**PSEN1 (Presenilin-1) in Gallus gallus [Q4JIM4]**

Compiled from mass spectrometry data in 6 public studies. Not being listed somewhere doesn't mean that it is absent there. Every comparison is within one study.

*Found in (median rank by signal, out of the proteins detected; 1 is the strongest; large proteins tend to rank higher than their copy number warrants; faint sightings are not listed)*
brain: no. 3000 of 6300 (1 study)
midbrain: no. 3200 of 5800 (1 study)
DT40 cells: no. 3400 of 6100 (1 study)
chondrogenic micromass culture: no. 3800 of 5900 (1 study)

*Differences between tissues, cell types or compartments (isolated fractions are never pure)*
migrasomes (trypsin) vs cell body, in Gallus gallus embryo cells: 2.2-fold higher (n=2)

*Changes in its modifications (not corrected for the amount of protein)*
T371+S372 phosphorylation (Q4JIM4): diapause (cold storage at 16 °C for about a week) vs fresh, in chicken embryos (blastoderm): 1.7-fold higher (n=3)
T371+S372 phosphorylation (Q4JIM4): 4 h incubation at 37.8 °C vs diapause, in chicken embryos (blastoderm): 1.6-fold lower (n=3)